**Trimethylamine**

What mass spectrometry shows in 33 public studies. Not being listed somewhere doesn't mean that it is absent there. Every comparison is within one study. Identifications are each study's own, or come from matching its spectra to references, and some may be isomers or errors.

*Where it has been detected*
- urine (Homo sapiens) | 4 studies
- liver (Mus musculus) | 4 studies
- blood plasma (Homo sapiens) | 3 studies
- blood serum (Homo sapiens) | 2 studies
- left ventricle (Homo sapiens) | 2 studies
- blood serum (Mus musculus) | 2 studies
- heart (Mus musculus) | 2 studies
- blood plasma (Canis lupus familiaris) | 1 study
- feces (Canis lupus familiaris) | 1 study
- milk (Capra hircus) | 1 study
- whole body (Drosophila melanogaster) | 1 study
- whole body (Drosophila pseudoobscura) | 1 study
- whole body (Drosophila sechellia) | 1 study
- whole body (Drosophila simulans) | 1 study
- latex (Hevea brasiliensis) | 1 study
- pancreas (Homo sapiens) | 1 study
- liver (Homo sapiens) | 1 study
- muscle (Homo sapiens) | 1 study
- BT-474 cells (Homo sapiens) | 1 study
- blood (Homo sapiens) | 1 study
- saliva (Homo sapiens) | 1 study
- right atrium (Homo sapiens) | 1 study
- right ventricle (Homo sapiens) | 1 study
- glioblastoma neurospheres (Mus musculus) | 1 study
- blood plasma (Mus musculus) | 1 study
- cecum (Mus musculus) | 1 study
- cecum (Mus musculus with microbial community) | 1 study
- hypothalamus neurons (Mus musculus) | 1 study
- small intestine contents (microbial community with Mus musculus) | 1 study
- cecal contents (microbial community with Mus musculus) | 1 study

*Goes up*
- 1% choline diet vs control diet, in serum of C57BL/6J mice with orthotopic pancreatic ductal adenocarcinoma tumors: 46-fold (n=5)
- fiber-rich vs fiber-free diet, both colonized with 14SM, in cecal contents of BALB/c mice colonized with a 14-member synthetic human gut microbiota: 3.4-fold (n=4)
- 14SM colonization vs germ-free, both on fiber-rich diet, in cecal contents of BALB/c mice colonized with a 14-member synthetic human gut microbiota vs cecal contents of germ-free BALB/c mice: 2.6-fold (n=4)
- anoxia (0.1% O2) vs normoxia (21% O2), in human HCT-116 colorectal cancer cells, aqueous-phase metabolite extract: 1.8-fold (n=10)
- anoxia (0.1% O2) vs hypoxia (2% O2), in human HCT-116 colorectal cancer cells, aqueous-phase metabolite extract: 2.9-fold (n=10)

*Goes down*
- immediately after race walk vs before race walk, in serum of male student race-walking athletes: 1.6-fold (n=19)
- 3 h recovery after race walk vs before race walk, in serum of male student race-walking athletes: 1.5-fold (n=19)
- streptomycin treatment vs untreated, in cecal contents of adult C57BL/6 mice: 13-fold (n=4)
- streptomycin treatment vs untreated, in lower small intestine contents of adult C57BL/6 mice: quantified only in SI control (n=4)